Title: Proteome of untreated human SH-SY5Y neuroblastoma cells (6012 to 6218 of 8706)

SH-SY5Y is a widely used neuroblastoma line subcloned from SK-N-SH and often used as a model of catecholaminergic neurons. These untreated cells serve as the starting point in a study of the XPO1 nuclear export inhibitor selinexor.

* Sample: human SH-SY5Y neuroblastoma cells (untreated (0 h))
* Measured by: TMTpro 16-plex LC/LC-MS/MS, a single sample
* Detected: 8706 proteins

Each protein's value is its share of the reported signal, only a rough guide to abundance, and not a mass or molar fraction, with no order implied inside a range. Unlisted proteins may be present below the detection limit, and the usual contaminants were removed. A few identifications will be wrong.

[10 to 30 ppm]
* MLL4/GPS2 fusion protein (A0A0G2R4E5)
* Adenosine deaminase (ADA)
* Acireductone dioxygenase (ADI1)
* Nucleic acid dioxygenase ALKBH1 (ALKBH1)
* Protein angel homolog 2 (ANGEL2)
* Amyloid-beta A4 precursor protein-binding family A member 2 (APBA2)
* Rho GTPase-activating protein 26 (ARHGAP26)
* Rho guanine nucleotide exchange factor 6 (ARHGEF6)
* cDNA FLJ39896 fis, clone SPLEN2016972 (B3KUH3)
* Eyes absent homolog (B4DRQ6)
* Nucleolar protein 16 (B4E098)
* N-acetyl-beta-glucosaminyl-glycoprotein 4-beta-N-acetylgalactosaminyltransferase 1 (B4GALNT4)
* Phospholipid-transporting ATPase (B7Z880)
* Bridge-like lipid transfer protein family member 3A (BLTP3A)
* Ester hydrolase C11orf54 (C11orf54)
* Splicing factor C9orf78 (C9orf78)
* Voltage-dependent L-type calcium channel subunit beta-2 (CACNB2)
* Caspase-2 (CASP2)
* Cytosolic arginine sensor for mTORC1 subunit 2 (CASTOR2)
* Sperm annulus positionning complex subunit Chibby3 (CBY3)
* Coiled-coil and C2 domain-containing protein 1B (CC2D1B)
* G2/mitotic-specific cyclin-B1 (CCNB1)
* Cyclin-Y (CCNY)
* Cell division cycle-associated protein 2 (CDCA2)
* Cyclin-dependent kinase 18 (CDK18)
* Cyclin-dependent kinase 4 inhibitor C (CDKN2C)
* Centrosomal AT-AC splicing factor (CENATAC)
* Centrosomal protein of 57 kDa (CEP57)
* Centrosomal protein of 76 kDa (CEP76)
* Cell growth regulator with EF hand domain protein 1 (CGREF1)
* Carbohydrate sulfotransferase 10 (CHST10)
* Clavesin-2 (CLVS2)
* Centrobin (CNTROB)
* Coordinator of PRMT5 and differentiation stimulator (COPRS)
* Probable carboxypeptidase X1 (CPXM1)
* Cysteine-rich PDZ-binding protein (CRIPT)
* CREB-regulated transcription coactivator 3 (CRTC3)
* Alpha-crystallin B chain (CRYAB)
* Decreased expression in renal and prostate cancer protein (DERPC)
* Probable ATP-dependent RNA helicase DHX35 (DHX35)
* Protein diaphanous homolog 3 (DIAPH3)
* Homeobox protein DLX-1 (DLX1)
* Dynein axonemal assembly factor 10 (DNAAF10)
* Dynein axonemal heavy chain 11 (DNAH11)
* Dystrobrevin beta (DTNB)
* Transcription factor COE2 (EBF2)
* Endoglin (ENG)
* Epoxide hydrolase 1 (EPHX1)
* Endoplasmic reticulum aminopeptidase 1 (ERAP1)
* Fumarylacetoacetase (FAH)
* Glycosaminoglycan xylosylkinase (FAM20B)
* F-box/LRR-repeat protein 19 (FBXL19)
* F-box only protein 42 (FBXO42)
* Tyrosine-protein kinase Fer (FER)
* Fidgetin (FIGN)
* Protein farnesyltransferase subunit beta (FNTB)
* Protein FRA10AC1 (FRA10AC1)
* Gamma-aminobutyric acid receptor subunit alpha-5 (GABRA5)
* Gigaxonin (GAN)
* Glycerophosphodiester phosphodiesterase 1 (GDE1)
* Guided entry of tail-anchored proteins factor 1 (GET1)
* Glutaredoxin-related protein 5, mitochondrial (GLRX5)
* Golgin subfamily A member 7 (GOLGA7)
* Progranulin (GRN)
* Transcription initiation factor IIB (GTF2B)
* GTP-binding protein 8 (GTPBP8)
* G2 and S phase-expressed protein 1 (GTSE1)
* HEAT repeat-containing protein 3 (HEATR3)
* HLA class I histocompatibility antigen, A alpha chain (HLA-A)
* 3-hydroxy-3-methylglutaryl-coenzyme A reductase (HMGCR)
* BLOC-2 complex member HPS5 (HPS5)
* Inhibitor of Bruton tyrosine kinase (IBTK)
* Gamma-interferon-inducible protein 16 (IFI16)
* Intraflagellar transport protein 20 homolog (IFT20)
* Insulin-like growth factor-binding protein 2 (IGFBP2)
* Protein turtle homolog B (IGSF9B)
* Inhibitor of growth protein 1 (ING1)
* Inhibitor of growth protein 4 (ING4)
* Insulinoma-associated protein 2 (INSM2)
* Iron-sulfur cluster assembly 1 homolog, mitochondrial (ISCA1)
* Transcription factor JunD (JUND)
* KAT8 regulatory NSL complex subunit 3 (KANSL3)
* Kelch repeat and BTB domain-containing protein 2 (KBTBD2)
* BTB/POZ domain-containing protein KCTD5 (KCTD5)
* Lysine-specific demethylase 4E (KDM4E)
* Laminin subunit beta-2 (LAMB2)
* LIM domain kinase 1 (LIMK1)
* LIM domain kinase 2 (LIMK2)
* Volume-regulated anion channel subunit LRRC8C (LRRC8C)
* Melanoma-associated antigen D4 (MAGED4)
* Alpha-mannosidase 2x (MAN2A2)
* Lysosomal alpha-mannosidase (MAN2B1)
* Dual specificity mitogen-activated protein kinase kinase 7 (MAP2K7)
* Colorectal mutant cancer protein (MCC)
* Mediator of RNA polymerase II transcription subunit 20 (MED20)
* Histidine protein methyltransferase 1 homolog (METTL18)
* Muskelin (MKLN1)
* Methylmalonic aciduria type A protein, mitochondrial (MMAA)
* Adenylyltransferase and sulfurtransferase MOCS3 (MOCS3)
* MORF4 family-associated protein 1 (MRFAP1)
* Large ribosomal subunit protein uL10m (MRPL10)
* Mitochondrial ribosome-associated GTPase 2 (MTG2)
* Phosphatidylinositol-3,5-bisphosphate 3-phosphatase MTMR14 (MTMR14)
* Deubiquitinase MYSM1 (MYSM1)
* Neuron navigator 2 (NAV2)
* Arginine-hydroxylase NDUFAF5, mitochondrial (NDUFAF5)
* Nuclear factor of activated T-cells 5 (NFAT5)
* Nuclear factor NF-kappa-B p105 subunit (NFKB1)
* Neuroligin-2 (NLGN2)
* Nucleolar protein 12 (NOL12)
* Nucleolar protein 9 (NOP9)
* Nuclear receptor subfamily 2 group C member 1 (NR2C1)
* Nuclear exosome regulator NRDE2 (NRDE2)
* Obscurin (OBSCN)
* Origin recognition complex subunit 1 (ORC1)
* Oxysterol-binding protein-related protein 11 (OSBPL11)
* tRNA N6-adenosine threonylcarbamoyltransferase (OSGEP)
* tRNA N6-adenosine threonylcarbamoyltransferase, mitochondrial (OSGEPL1)
* OTU domain-containing protein 4 (OTUD4)
* Partitioning defective 6 homolog gamma (PARD6G)
* Pre-B-cell leukemia transcription factor 1 (PBX1)
* mRNA (2'-O-methyladenosine-N(6)-)-methyltransferase (PCIF1)
* E3 ubiquitin-protein ligase Praja-1 (PJA1)
* 1-phosphatidylinositol 4,5-bisphosphate phosphodiesterase delta-3 (PLCD3)
* Inactive phospholipase C-like protein 1 (PLCL1)
* Phosphomannomutase 1 (PMM1)
* Patatin-like phospholipase domain-containing protein 2 (PNPLA2)
* POC1 centriolar protein homolog B (POC1B)
* DNA-directed RNA polymerase I subunit RPA43 (POLR1F)
* DNA-directed RNA polymerase III subunit RPC8 (POLR3H)
* Proteasome maturation protein (POMP)
* Serum paraoxonase/arylesterase 2 (PON2)
* Protein phosphatase 1F (PPM1F)
* Calcineurin subunit B type 1 (PPP3R1)
* Guanine nucleotide-exchange factor SEC12 (PREB)
* 5'-AMP-activated protein kinase subunit gamma-1 (PRKAG1)
* Prospero homeobox protein 2 (PROX2)
* Protein tyrosine phosphatase domain-containing protein 1 (PTPDC1)
* Receptor-type tyrosine-protein phosphatase N2 (PTPRN2)
* Pyrroline-5-carboxylate reductase 3 (PYCR3)
* Queuine tRNA-ribosyltransferase accessory subunit 2 (QTRT2)
* Rab11 family-interacting protein 2 (RAB11FIP2)
* DNA repair and recombination protein RAD54B (RAD54B)
* Rap guanine nucleotide exchange factor 4 (RAPGEF4)
* Probable RNA-binding protein 23 (RBM23)
* Proto-oncogene c-Rel (REL)
* Rho-related GTP-binding protein RhoB (RHOB)
* Receptor-interacting serine/threonine-protein kinase 2 (RIPK2)
* Regulator of microtubule dynamics protein 3 (RMDN3)
* RING finger protein 145 (RNF145)
* E3 ubiquitin-protein ligase RNF168 (RNF168)
* Putative RNA polymerase II subunit B1 CTD phosphatase RPAP2 (RPAP2)
* Large ribosomal subunit protein P1 (RPLP1)
* AP-4 complex accessory subunit RUSC1 (RUSC1)
* Secretory carrier-associated membrane protein 4 (SCAMP4)
* Basic helix-loop-helix transcription factor scleraxis (SCX)
* Stromal cell-derived factor 2 (SDF2)
* Selenocysteine insertion sequence-binding protein 2 (SECISBP2)
* Selenoprotein K (SELENOK)
* Small EDRK-rich factor 2 (SERF2)
* SHC-transforming protein 3 (SHC3)
* Signal-induced proliferation-associated 1-like protein 1 (SIPA1L1)
* Neutral amino acid transporter A (SLC1A4)
* Mitochondrial nicotinamide adenine dinucleotide transporter SLC25A51 (SLC25A51)
* Proton-coupled zinc antiporter SLC30A1 (SLC30A1)
* Anion exchange protein 3 (SLC4A3)
* Nonsense-mediated mRNA decay factor SMG9 (SMG9)
* Transcription factor SOX-9 (SOX9)
* Sperm-associated antigen 5 (SPAG5)
* Sepiapterin reductase (SPR)
* Stromal interaction molecule 2 (STIM2)
* Serine/threonine-protein kinase 36 (STK36)
* Receptor for retinol uptake STRA6 (STRA6)
* E3 ubiquitin-protein ligase synoviolin (SYVN1)
* TGF-beta-activated kinase 1 and MAP3K7-binding protein 2 (TAB2)
* TATA box-binding protein-associated factor RNA polymerase I subunit C (TAF1C)
* TBCC domain-containing protein 1 (TBCCD1)
* Poly(A) RNA polymerase GLD2 (TENT2)
* THAP domain-containing protein 1 (THAP1)
* Complex I assembly factor TMEM126B, mitochondrial (TMEM126B)
* Transmembrane protein 132E (TMEM132E)
* Transmembrane protein with metallophosphoesterase domain (TMPPE)
* Cellular tumor antigen p53 (TP53)
* TRAF3-interacting protein 1 (TRAF3IP1)
* Tetratricopeptide repeat protein 21B (TTC21B)
* Tetratricopeptide repeat protein 7B (TTC7B)
* Tubulin--tyrosine ligase (TTL)
* Twist-related protein 1 (TWIST1)
* Thioredoxin reductase 2, mitochondrial (TXNRD2)
* Homo sapiens G-2 and S-phase expressed 1 (GTSE1), mRNA. (uc011aqy.2)
* UBAP1-MVB12-associated (UMA)-domain containing protein 1 (UMAD1)
* Vacuolar protein sorting-associated protein 11 homolog (VPS11)
* WD repeat and FYVE domain-containing protein 2 (WDFY2)
* WD repeat-containing protein 13 (WDR13)
* WD repeat, SAM and U-box domain-containing protein 1 (WDSUB1)
* Xylosyltransferase 1 (XYLT1)
* Zinc finger FYVE domain-containing protein 26 (ZFYVE26)
* 5'-3' DNA helicase ZGRF1 (ZGRF1)
* Zinc finger protein with KRAB and SCAN domains 3 (ZKSCAN3)
* Zinc finger MYM-type protein 1 (ZMYM1)
* Zinc finger protein 12 (ZNF12)
* Zinc finger protein 131 (ZNF131)
* Zinc finger protein 185 (ZNF185)
* Zinc finger protein 516 (ZNF516)
* Zinc finger protein 8 (ZNF8)
* Outer kinetochore KNL1 complex subunit ZWINT (ZWINT)
* Protein zyg-11 homolog B (ZYG11B)